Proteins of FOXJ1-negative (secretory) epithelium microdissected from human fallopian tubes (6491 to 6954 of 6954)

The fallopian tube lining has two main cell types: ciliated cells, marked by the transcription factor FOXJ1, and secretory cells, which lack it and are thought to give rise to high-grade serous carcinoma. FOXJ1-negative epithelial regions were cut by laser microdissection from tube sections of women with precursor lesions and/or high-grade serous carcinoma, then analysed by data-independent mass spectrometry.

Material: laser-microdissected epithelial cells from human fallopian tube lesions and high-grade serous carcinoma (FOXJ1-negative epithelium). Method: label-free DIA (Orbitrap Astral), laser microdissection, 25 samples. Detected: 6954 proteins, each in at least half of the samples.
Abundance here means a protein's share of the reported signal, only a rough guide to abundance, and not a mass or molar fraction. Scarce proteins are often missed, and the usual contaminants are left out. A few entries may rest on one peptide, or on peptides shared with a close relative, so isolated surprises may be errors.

Gene	Protein	Amount (ppm)
TUFT1	Tuftelin	7
LYRM9	LYR motif-containing protein 9	7
SINHCAF	SIN3-HDAC complex-associated factor	7
SARDH	Sarcosine dehydrogenase, mitochondrial	7
SP3	Transcription factor Sp3	7
AOC3	Amine oxidase [copper-containing] 3	7
NACC2	Nucleus accumbens-associated protein 2	7
SLC25A14	Brain mitochondrial carrier protein 1	6.9
BCL11A	BCL11 transcription factor A	6.9
CYB561	Transmembrane ascorbate-dependent reductase CYB561	6.9
CETN3	Centrin-3	6.9
TYSND1	Peroxisomal leader peptide-processing protease	6.9
VPS50	Syndetin	6.9
SLC39A7	Zinc transporter SLC39A7	6.9
FBXO28	F-box only protein 28	6.9
TXNRD3	Thioredoxin reductase 3	6.9
PLCL2	Inactive phospholipase C-like protein 2	6.9
TOP3A	DNA topoisomerase 3-alpha	6.9
CYBC1	Cytochrome b-245 chaperone 1	6.9
MBTD1	MBT domain-containing protein 1	6.8
GSTA1	Glutathione S-transferase A1	6.8
CASZ1	Zinc finger protein castor homolog 1	6.8
CHM	Rab proteins geranylgeranyltransferase component A 1	6.8
NKAPD1	Uncharacterized protein NKAPD1	6.8
ETFRF1	Electron transfer flavoprotein regulatory factor 1	6.8
B4GAT1	Beta-1,4-glucuronyltransferase 1	6.8
VWA3A	von Willebrand factor A domain-containing protein 3A	6.8
SLC35E1	Solute carrier family 35 member E1	6.8
BCOR	BCL-6 corepressor	6.7
STK26	Serine/threonine-protein kinase 26	6.7
HSPBAP1	HSPB1-associated protein 1	6.7
ZNF316	Zinc finger protein 316	6.7
FSAF1	40S small subunit processome assembly factor 1	6.7
LPCAT1	Lysophosphatidylcholine acyltransferase 1	6.7
TESMIN	Tesmin	6.7
BCLAF3	BCLAF1 and THRAP3 family member 3	6.7
STOM	Stomatin	6.7
ZBTB20	Zinc finger and BTB domain-containing protein 20	6.7
LRRC71	Leucine-rich repeat-containing protein 71	6.6
ACTMAP	Actin maturation protease	6.6
HAUS6	HAUS augmin-like complex subunit 6	6.6
CRELD2	Protein disulfide isomerase CRELD2	6.6
MFSD6	Major facilitator superfamily domain-containing protein 6	6.6
KCNRG	Potassium channel regulatory protein	6.6
NCOA1	Nuclear receptor coactivator 1	6.6
COMMD1	COMM domain-containing protein 1	6.6
MRPL54	Large ribosomal subunit protein mL54	6.6
C8orf33	UPF0488 protein C8orf33	6.6
FBH1	F-box DNA helicase 1	6.6
STX10	Syntaxin-10	6.6
NECTIN4	Nectin-4	6.6
VPS72	Vacuolar protein sorting-associated protein 72 homolog	6.6
BICD1	Protein bicaudal D homolog 1	6.6
COX20	Cytochrome c oxidase assembly protein COX20, mitochondrial	6.6
ESRRA	Steroid hormone receptor ERR1	6.5
PIP4P2	Type 2 phosphatidylinositol 4,5-bisphosphate 4-phosphatase	6.5
MCF2L	Guanine nucleotide exchange factor DBS	6.5
PRMT9	Protein arginine N-methyltransferase 9	6.5
TTF2	Transcription termination factor 2	6.5
TRAFD1	TRAF-type zinc finger domain-containing protein 1	6.5
MBOAT2	Membrane-bound glycerophospholipid O-acyltransferase 2	6.5
PUSL1	tRNA pseudouridine synthase-like 1	6.5
ZNRF2	E3 ubiquitin-protein ligase ZNRF2	6.5
RRN3	RNA polymerase I-specific transcription initiation factor RRN3	6.5
HECA	Headcase protein homolog	6.5
GSDMB	Gasdermin-B	6.5
VCAN	Versican core protein	6.5
PPP1R18	Phostensin	6.5
DGKZ	Diacylglycerol kinase zeta	6.4
PHYHIPL	Phytanoyl-CoA hydroxylase-interacting protein-like	6.4
PROSER2	Proline and serine-rich protein 2	6.4
PIH1D2	PIH1 domain-containing protein 2	6.4
LCA5	Lebercilin	6.4
ZNF217	Zinc finger protein 217	6.4
BICRA	BRD4-interacting chromatin-remodeling complex-associated protein	6.4
CTSG	Cathepsin G	6.4
PRKAG2	5'-AMP-activated protein kinase subunit gamma-2	6.4
GPAT4	Glycerol-3-phosphate acyltransferase 4	6.4
SUPT7L	STAGA complex 65 subunit gamma	6.4
CDS2	Phosphatidate cytidylyltransferase 2	6.4
TAF13	Transcription initiation factor TFIID subunit 13	6.4
PRIM2	DNA primase large subunit	6.4
ALPG	Alkaline phosphatase, germ cell type	6.4
SUPT3H	Transcription initiation protein SPT3 homolog	6.4
YPEL5	Protein yippee-like 5	6.3
CEBPD	CCAAT/enhancer-binding protein delta	6.3
CISD1	CDGSH iron-sulfur domain-containing protein 1	6.3
CTSO	Cathepsin O	6.3
DYNLRB2	Dynein light chain roadblock-type 2	6.3
KDM3A	Lysine-specific demethylase 3A	6.3
PROS1	Vitamin K-dependent protein S	6.3
WDR47	WD repeat-containing protein 47	6.3
BCL3	B-cell lymphoma 3 protein	6.3
ZCCHC9	Zinc finger CCHC domain-containing protein 9	6.3
MAP6	Microtubule-associated protein 6	6.3
TAOK1	Serine/threonine-protein kinase TAO1	6.3
VPS37B	Vacuolar protein sorting-associated protein 37B	6.3
MSMO1	Methylsterol monooxygenase 1	6.3
MUTYH	Adenine DNA glycosylase	6.3
BCL2	Apoptosis regulator Bcl-2	6.3
RHBDF2	Inactive rhomboid protein 2	6.3
CDK18	Cyclin-dependent kinase 18	6.3
ALG3	Dol-P-Man:Man(5)GlcNAc(2)-PP-Dol alpha-1,3-mannosyltransferase	6.3
CFAP73	Cilia- and flagella-associated protein 73	6.3
PNMA1	Paraneoplastic antigen Ma1	6.3
DLGAP1	Disks large-associated protein 1	6.3
ASB6	Ankyrin repeat and SOCS box protein 6	6.3
YIPF6	Protein YIPF6	6.2
PPP2R5B	Serine/threonine-protein phosphatase 2A 56 kDa regulatory subunit beta isoform	6.2
TMEM30A	Cell cycle control protein 50A	6.2
COX16	Cytochrome c oxidase assembly protein COX16 homolog, mitochondrial	6.2
CTF1	Cardiotrophin-1	6.2
DNAI3	Dynein axonemal intermediate chain 3	6.2
RASSF5	Ras association domain-containing protein 5	6.2
DCAF16	DDB1- and CUL4-associated factor 16	6.2
FASTKD5	FAST kinase domain-containing protein 5, mitochondrial	6.2
ARL6	ADP-ribosylation factor-like protein 6	6.2
SCAP	Sterol regulatory element-binding protein cleavage-activating protein	6.2
CEP350	Centrosome-associated protein 350	6.2
PPP2R2B	Serine/threonine-protein phosphatase 2A 55 kDa regulatory subunit B beta isoform	6.2
NDUFB7	NADH dehydrogenase [ubiquinone] 1 beta subcomplex subunit 7	6.2
CCDC191	Coiled-coil domain-containing protein 191	6.2
NLGN4X	Neuroligin-4, X-linked	6.2
EOGT	EGF domain-specific O-linked N-acetylglucosamine transferase	6.2
R3HDM2	R3H domain-containing protein 2	6.2
WDR93	WD repeat-containing protein 93	6.2
SLC1A3	Excitatory amino acid transporter 1	6.2
ERGIC2	Endoplasmic reticulum-Golgi intermediate compartment protein 2	6.1
CFAP99	Cilia- and flagella-associated protein 99	6.1
HUS1	Checkpoint protein HUS1	6.1
TNIP1	TNFAIP3-interacting protein 1	6.1
MID1	E3 ubiquitin-protein ligase Midline-1	6.1
C1GALT1C1	C1GALT1-specific chaperone 1	6.1
MMP24OS	Protein MMP24OS	6.1
PEX13	Peroxisomal membrane protein PEX13	6.1
IGKV3D-20	Immunoglobulin kappa variable 3D-20	6
CLEC11A	C-type lectin domain family 11 member A	6
R3HCC1	R3H and coiled-coil domain-containing protein 1	6
ARHGAP25	Rho GTPase-activating protein 25	6
PYCR2	Pyrroline-5-carboxylate reductase 2	6
ARSL	Arylsulfatase L	6
PTPRJ	Receptor-type tyrosine-protein phosphatase eta	6
AGPAT4	1-acyl-sn-glycerol-3-phosphate acyltransferase delta	6
FAM210B	Protein FAM210B, mitochondrial	6
TDRKH	Tudor and KH domain-containing protein	6
KIF6	Kinesin-like protein KIF6	6
FRA10AC1	Protein FRA10AC1	6
NCOA7	Nuclear receptor coactivator 7	6
ATG13	Autophagy-related protein 13	5.9
SCD5	Stearoyl-CoA desaturase 5	5.9
DUSP19	Dual specificity protein phosphatase 19	5.9
GIMAP1	GTPase IMAP family member 1	5.9
INPP5B	Type II inositol 1,4,5-trisphosphate 5-phosphatase	5.9
PCMTD2	Protein-L-isoaspartate O-methyltransferase domain-containing protein 2	5.9
P3H1	Prolyl 3-hydroxylase 1	5.9
PARP16	Protein mono-ADP-ribosyltransferase PARP16	5.9
NSL1	Kinetochore-associated protein NSL1 homolog	5.9
APBA3	Amyloid-beta A4 precursor protein-binding family A member 3	5.9
TWNK	Twinkle mtDNA helicase	5.9
TFAP4	Transcription factor AP-4	5.9
GRAP	GRB2-related adapter protein	5.9
GGT5	Glutathione hydrolase 5 proenzyme	5.9
SPTB	Spectrin beta chain, erythrocytic	5.9
KLKB1	Plasma kallikrein	5.9
HACD4	Very-long-chain (3R)-3-hydroxyacyl-CoA dehydratase 4	5.9
ATG4B	Cysteine protease ATG4B	5.9
WEE1	Wee1-like protein kinase	5.9
FRAS1	Extracellular matrix organizing protein FRAS1	5.8
SPEF2	Sperm flagellar protein 2	5.8
CACNB3	Voltage-dependent L-type calcium channel subunit beta-3	5.8
SYNPO2	Synaptopodin-2	5.8
RBM23	Probable RNA-binding protein 23	5.8
LDB1	LIM domain-binding protein 1	5.8
GRK3	G protein-coupled receptor kinase 3	5.8
FPGS	Folylpolyglutamate synthase, mitochondrial	5.8
MTMR9	Myotubularin-related protein 9	5.8
AKTIP	AKT-interacting protein	5.8
ERAL1	GTPase Era, mitochondrial	5.8
ZNF462	Zinc finger protein 462	5.8
DAAM1	Disheveled-associated activator of morphogenesis 1	5.7
CIAO1	Probable cytosolic iron-sulfur protein assembly protein CIAO1	5.7
C3orf38	Uncharacterized protein C3orf38	5.7
REM1	GTP-binding protein REM 1	5.7
YRDC	Threonylcarbamoyl-AMP synthase	5.7
CYBA	Cytochrome b-245 light chain	5.7
RTN2	Reticulon-2	5.7
GAB2	GRB2-associated-binding protein 2	5.7
GTF2E1	General transcription factor IIE subunit 1	5.7
ASXL2	Putative Polycomb group protein ASXL2	5.7
ACBD6	Acyl-CoA-binding domain-containing protein 6	5.7
RPAP2	Putative RNA polymerase II subunit B1 CTD phosphatase RPAP2	5.7
LRRC14	Leucine-rich repeat-containing protein 14	5.7
NDUFA1	NADH dehydrogenase [ubiquinone] 1 alpha subcomplex subunit 1	5.7
DNMT3A	DNA (cytosine-5)-methyltransferase 3A	5.7
YJU2B	Probable splicing factor YJU2B	5.7
HSCB	Iron-sulfur cluster co-chaperone protein HscB	5.6
CEACAM1	Cell adhesion molecule CEACAM1	5.6
DNAAF8	Dynein axonemal assembly factor 8	5.6
SUSD6	Sushi domain-containing protein 6	5.6
FZD7/FZD2	Frizzled-7	5.6
C1R	Complement C1r subcomponent	5.6
NFYA	Nuclear transcription factor Y subunit alpha	5.6
ZKSCAN8	Zinc finger protein with KRAB and SCAN domains 8	5.6
COMMD2	COMM domain-containing protein 2	5.6
TTC39A	Tetratricopeptide repeat protein 39A	5.6
FMOD	Fibromodulin	5.6
SLC49A4	Solute carrier family 49 member 4	5.5
EIF4EBP2	Eukaryotic translation initiation factor 4E-binding protein 2	5.5
C6orf89	Bombesin receptor-activated protein C6orf89	5.5
KCTD15	BTB/POZ domain-containing protein KCTD15	5.5
EPHA2	Ephrin type-A receptor 2	5.5
MRPL17	Large ribosomal subunit protein bL17m	5.5
ARHGAP4	Rho GTPase-activating protein 4	5.5
FBXO2	F-box only protein 2	5.5
FOS	Protein c-Fos	5.5
NRP1	Neuropilin-1	5.5
B4GALT5	Beta-1,4-galactosyltransferase 5	5.5
HOMER2	Homer protein homolog 2	5.4
ELP4	Elongator complex protein 4	5.4
PDCD7	Programmed cell death protein 7	5.4
TTI1	TELO2-interacting protein 1 homolog	5.4
MAK	Serine/threonine-protein kinase MAK	5.4
TMEM45B	Transmembrane protein 45B	5.4
SLC8A1	Sodium/calcium exchanger 1	5.4
EVA1A	Protein eva-1 homolog A	5.4
CDK5RAP2	CDK5 regulatory subunit-associated protein 2	5.4
RAB11FIP2	Rab11 family-interacting protein 2	5.4
FOSL2	Fos-related antigen 2	5.4
TYROBP	TYRO protein tyrosine kinase-binding protein	5.4
COMMD8	COMM domain-containing protein 8	5.3
PARP12	Protein mono-ADP-ribosyltransferase PARP12	5.3
EIF2AK3	Eukaryotic translation initiation factor 2-alpha kinase 3	5.3
VAV1	Proto-oncogene vav	5.3
SOAT1	Sterol O-acyltransferase 1	5.3
SLC23A1	Solute carrier family 23 member 1	5.3
KIF19	Kinesin-like protein KIF19	5.3
ISLR	Immunoglobulin superfamily containing leucine-rich repeat protein	5.3
DNAJC14	DnaJ homolog subfamily C member 14	5.3
CEP57	Centrosomal protein of 57 kDa	5.3
CHTF18	Chromosome transmission fidelity protein 18 homolog	5.3
MTG2	Mitochondrial ribosome-associated GTPase 2	5.3
ATF6B	Cyclic AMP-dependent transcription factor ATF-6 beta	5.3
NGRN	Neugrin	5.3
IER3IP1	Immediate early response 3-interacting protein 1	5.2
LMF1	Lipase maturation factor 1	5.2
PDK4	[Pyruvate dehydrogenase (acetyl-transferring)] kinase isozyme 4, mitochondrial	5.2
INPP5F	Phosphatidylinositide phosphatase SAC2	5.2
ARMC5	Armadillo repeat-containing protein 5	5.2
TC2N	Tandem C2 domains nuclear protein	5.2
THEMIS2	Protein THEMIS2	5.2
CNST	Consortin	5.2
CLK4	Dual specificity protein kinase CLK4	5.2
GRTP1	Growth hormone-regulated TBC protein 1	5.2
ITGAL	Integrin alpha-L	5.2
MCRS1	Microspherule protein 1	5.2
ASCC1	Activating signal cointegrator 1 complex subunit 1	5.2
DCAF15	DDB1- and CUL4-associated factor 15	5.1
STK16	Serine/threonine-protein kinase 16	5.1
FDX2	Ferredoxin-2, mitochondrial	5.1
SCAPER	S phase cyclin A-associated protein in the endoplasmic reticulum	5.1
TTC39C	Tetratricopeptide repeat protein 39C	5.1
SLC12A8	Solute carrier family 12 member 8	5.1
CDH16	Cadherin-16	5.1
RB1CC1	RB1-inducible coiled-coil protein 1	5.1
POLRMT	DNA-directed RNA polymerase, mitochondrial	5.1
TUT4	Terminal uridylyltransferase 4	5
UNC13D	Protein unc-13 homolog D	5
TRMT61B	tRNA (adenine(58)-N(1))-methyltransferase, mitochondrial	5
BEND3	BEN domain-containing protein 3	5
ORAI1	Calcium release-activated calcium channel protein 1	5
RAB27B	Ras-related protein Rab-27B	5
FBXL4	F-box/LRR-repeat protein 4	5
PWWP2B	PWWP domain-containing protein 2B	4.9
ULK4	Serine/threonine-protein kinase ULK4	4.9
ATAD2B	ATPase family AAA domain-containing protein 2B	4.9
BEND7	BEN domain-containing protein 7	4.9
TAX1BP3	Tax1-binding protein 3	4.9
CEP192	Centrosomal protein of 192 kDa	4.9
CFAP44	Cilia- and flagella-associated protein 44	4.9
ARMC2	Armadillo repeat-containing protein 2	4.9
GRAP2	GRB2-related adapter protein 2	4.9
PTGIS	Prostacyclin synthase	4.9
UBAP2	Ubiquitin-associated protein 2	4.9
BAP1	Ubiquitin carboxyl-terminal hydrolase BAP1	4.9
KCTD3	BTB/POZ domain-containing protein KCTD3	4.8
OXNAD1	Oxidoreductase NAD-binding domain-containing protein 1	4.8
SLC4A7	Sodium bicarbonate cotransporter 3	4.8
AK9	Adenylate kinase 9	4.8
TAF8	Transcription initiation factor TFIID subunit 8	4.8
RPP14	Ribonuclease P protein subunit p14	4.8
APOM	Apolipoprotein M	4.8
CASC3	Protein CASC3	4.8
LPAR1	Lysophosphatidic acid receptor 1	4.8
ALS2	Alsin	4.7
CRLF3	Cytokine receptor-like factor 3	4.7
GPAT3	Glycerol-3-phosphate acyltransferase 3	4.7
TGOLN2	Trans-Golgi network integral membrane protein 2	4.7
BCL2L11	Bcl-2-like protein 11	4.7
ITPKC	Inositol-trisphosphate 3-kinase C	4.7
KAT6B	Histone acetyltransferase KAT6B	4.7
FHIP1B	FHF complex subunit HOOK-interacting protein 1B	4.7
POLL	DNA polymerase lambda	4.7
BSDC1	BSD domain-containing protein 1	4.7
DDO	D-aspartate oxidase	4.7
GM2A	Ganglioside GM2 activator	4.7
DHTKD1	2-oxoadipate dehydrogenase complex component E1	4.7
LYRM2	LYR motif-containing protein 2	4.7
ULK3	Serine/threonine-protein kinase ULK3	4.6
CLN8	Protein CLN8	4.6
ZBTB11	Zinc finger and BTB domain-containing protein 11	4.6
ARHGAP29	Rho GTPase-activating protein 29	4.6
MRPL27	Large ribosomal subunit protein bL27m	4.6
AP1S3	AP-1 complex subunit sigma-3	4.6
BANP	Protein BANP	4.6
KDM5B	Lysine-specific demethylase 5B	4.6
TTC17	Tetratricopeptide repeat protein 17	4.6
CHPF2	Chondroitin sulfate glucuronyltransferase	4.6
SRGAP1	SLIT-ROBO Rho GTPase-activating protein 1	4.5
VAMP4	Vesicle-associated membrane protein 4	4.5
IGLV8-61	Immunoglobulin lambda variable 8-61	4.5
ERO1B	ERO1-like protein beta	4.5
SLC29A1	Equilibrative nucleoside transporter 1	4.5
LRRC73	Leucine-rich repeat-containing protein 73	4.5
ADAM28	Disintegrin and metalloproteinase domain-containing protein 28	4.5
ARHGEF10	Rho guanine nucleotide exchange factor 10	4.5
BIN2	Bridging integrator 2	4.5
ADCK5	Uncharacterized aarF domain-containing protein kinase 5	4.4
SEPTIN4	Septin-4	4.4
MT-CO3	Cytochrome c oxidase subunit 3	4.4
GRN	Progranulin	4.4
CDK12	Cyclin-dependent kinase 12	4.4
FAM83E	Protein FAM83E	4.4
GDPD1	Lysophospholipase D GDPD1	4.4
ZNF8	Zinc finger protein 8	4.4
EXD3	Exonuclease mut-7 homolog	4.4
ANGEL2	Protein angel homolog 2	4.3
CSNK1G1	Casein kinase I isoform gamma-1	4.3
HS6ST1	Heparan-sulfate 6-O-sulfotransferase 1	4.3
PXDC1	PX domain-containing protein 1	4.3
CLIP2	CAP-Gly domain-containing linker protein 2	4.3
PHLDA3	Pleckstrin homology-like domain family A member 3	4.3
ZCCHC3	Zinc finger CCHC domain-containing protein 3	4.3
CCHCR1	Coiled-coil alpha-helical rod protein 1	4.3
ARNT	Aryl hydrocarbon receptor nuclear translocator	4.3
TRAPPC13	Trafficking protein particle complex subunit 13	4.3
TMEM51	Transmembrane protein 51	4.3
SLC39A14	Metal cation symporter ZIP14	4.2
CCDC85C	Coiled-coil domain-containing protein 85C	4.2
INTS15	Integrator complex subunit 15	4.2
CMIP	C-Maf-inducing protein	4.2
SURF2	Surfeit locus protein 2	4.2
N4BP2L2	NEDD4-binding protein 2-like 2	4.2
DENND10	DENN domain-containing protein 10	4.1
RARRES2	Retinoic acid receptor responder protein 2	4.1
GTPBP8	GTP-binding protein 8	4.1
CA13	Carbonic anhydrase 13	4.1
DTD2	D-aminoacyl-tRNA deacylase 2	4.1
KDM4A	Lysine-specific demethylase 4A	4.1
PIGBOS1	Protein PIGBOS1	4.1
RAB31	Ras-related protein Rab-31	4
POLR2L	DNA-directed RNA polymerases I, II, and III subunit RPABC5	4
OAS1	2'-5'-oligoadenylate synthase 1	4
MAEA	E3 ubiquitin-protein transferase MAEA	4
PIK3IP1	Phosphoinositide-3-kinase-interacting protein 1	4
JADE3	Protein Jade-3	4
RAB11FIP4	Rab11 family-interacting protein 4	4
SLC7A5	Large neutral amino acids transporter small subunit 1	4
IFI44	Interferon-induced protein 44	4
CRADD	Death domain-containing protein CRADD	4
BCAR3	Breast cancer anti-estrogen resistance protein 3	4
TMEM132C	Transmembrane protein 132C	4
ECE1	Endothelin-converting enzyme 1	4
CRTC3	CREB-regulated transcription coactivator 3	4
MAPKAP1	Target of rapamycin complex 2 subunit MAPKAP1	4
PPM1E	Protein phosphatase 1E	3.9
ZSWIM9	Uncharacterized protein ZSWIM9	3.9
PRMT3	Protein arginine N-methyltransferase 3	3.9
ADH1B	All-trans-retinol dehydrogenase [NAD(+)] ADH1B	3.9
ADAM15	Disintegrin and metalloproteinase domain-containing protein 15	3.9
BRMS1	Breast cancer metastasis-suppressor 1	3.8
CHST6	Carbohydrate sulfotransferase 6	3.8
RGP1	RAB6A-GEF complex partner protein 2	3.8
PHC1	Polyhomeotic-like protein 1	3.8
AEBP1	Adipocyte enhancer-binding protein 1	3.8
S100A1	Protein S100-A1	3.8
ANKRD49	Ankyrin repeat domain-containing protein 49	3.8
GLYATL1	Glycine N-acyltransferase-like protein 1	3.7
L3MBTL4	Lethal(3)malignant brain tumor-like protein 4	3.7
PAN2	PAN2-PAN3 deadenylation complex catalytic subunit PAN2	3.7
GAS6	Growth arrest-specific protein 6	3.7
RFXAP	Regulatory factor X-associated protein	3.7
ADA2	Adenosine deaminase 2	3.7
MIB1	E3 ubiquitin-protein ligase MIB1	3.7
RABEPK	Rab9 effector protein with kelch motifs	3.6
NCAPD2	Condensin complex subunit 1	3.6
ATE1	Arginyl-tRNA--protein transferase 1	3.6
CDK10	Cyclin-dependent kinase 10	3.6
PKNOX1	Homeobox protein PKNOX1	3.5
SMARCAD1	SWI/SNF-related matrix-associated actin-dependent regulator of chromatin subfamily A containing DEAD/H box 1	3.5
CBX8	Chromobox protein homolog 8	3.5
TSEN2	tRNA-splicing endonuclease subunit Sen2	3.5
TRUB2	Pseudouridylate synthase TRUB2, mitochondrial	3.4
PPP1R3D	Protein phosphatase 1 regulatory subunit 3D	3.4
FMO4	Dimethylaniline monooxygenase [N-oxide-forming] 4	3.4
NIP7	60S ribosome subunit biogenesis protein NIP7 homolog	3.4
PRR36	Proline-rich protein 36	3.4
TPST1	Protein-tyrosine sulfotransferase 1	3.4
FLCN	Folliculin	3.4
GTF3C6	General transcription factor 3C polypeptide 6	3.4
STX2	Syntaxin-2	3.3
FOXP4	Forkhead box protein P4	3.3
KANK4	KN motif and ankyrin repeat domain-containing protein 4	3.3
SSBP4	Single-stranded DNA-binding protein 4	3.3
RAP2A	Ras-related protein Rap-2a	3.3
TSC1	Hamartin	3.3
PANK1	Pantothenate kinase 1	3.2
KBTBD7	Kelch repeat and BTB domain-containing protein 7	3.2
CORO1C	Coronin-1C	3.1
ADGRL1	Adhesion G protein-coupled receptor L1	3.1
RAB19	Ras-related protein Rab-19	3.1
PRADC1	Protease-associated domain-containing protein 1	3.1
GAL3ST2	Galactose-3-O-sulfotransferase 2	3.1
ABCC10	ATP-binding cassette sub-family C member 10	3
MBLAC2	Acyl-coenzyme A thioesterase MBLAC2	3
C19orf12	Protein C19orf12	3
SYNJ1	Synaptojanin-1	3
SHROOM2	Protein Shroom2	2.9
B3GNTL1	Queuosine-tRNA galactosyltransferase	2.9
C12orf57	Protein C10	2.9
NFATC2IP	NFATC2-interacting protein	2.9
CCNT1	Cyclin-T1	2.9
ITGA1	Integrin alpha-1	2.8
MED13	Mediator of RNA polymerase II transcription subunit 13	2.8
OCC1	Overexpressed in colon carcinoma 1 protein	2.8
IDNK	Probable gluconokinase	2.8
SERPINA7	Thyroxine-binding globulin	2.8
KDM4B	Lysine-specific demethylase 4B	2.7
PAN3	PAN2-PAN3 deadenylation complex subunit PAN3	2.6
MTERF4	Transcription termination factor 4, mitochondrial	2.6
ANO9	Anoctamin-9	2.5
RPP40	Ribonuclease P protein subunit p40	2.5
TMEM219	Insulin-like growth factor-binding protein 3 receptor	2.4
VTCN1	V-set domain-containing T-cell activation inhibitor 1	2.4
SPTY2D1	Protein SPT2 homolog	2.4
TMEM59	Transmembrane protein 59	2.4
CDK1	Cyclin-dependent kinase 1	2.3
PRNP	Major prion protein	2.3
TEX261	Protein TEX261	2.3
TRAPPC6A	Trafficking protein particle complex subunit 6A	2.2
IGLC2	Immunoglobulin lambda constant 2	2.2
SIDT2	SID1 transmembrane family member 2	2.1
G6PC3	Glucose-6-phosphatase 3	2.1
RASA2	Ras GTPase-activating protein 2	2.1
SPI1	Transcription factor PU.1	2.1
SHPRH	E3 ubiquitin-protein ligase SHPRH	2
RAD1	Cell cycle checkpoint protein RAD1	2
USP6NL	USP6 N-terminal-like protein	2
THEM4	Acyl-coenzyme A thioesterase THEM4	1.9
ASF1A	Histone chaperone ASF1A	1.9
TMEM9	Proton-transporting V-type ATPase complex assembly regulator TMEM9	1.8
RASAL2	Ras GTPase-activating protein nGAP	1.7
SRP19	Signal recognition particle 19 kDa protein	1.7
WASH6P	WAS protein family homolog 6	1.5
NUDT15	Nucleotide triphosphate diphosphatase NUDT15	1.4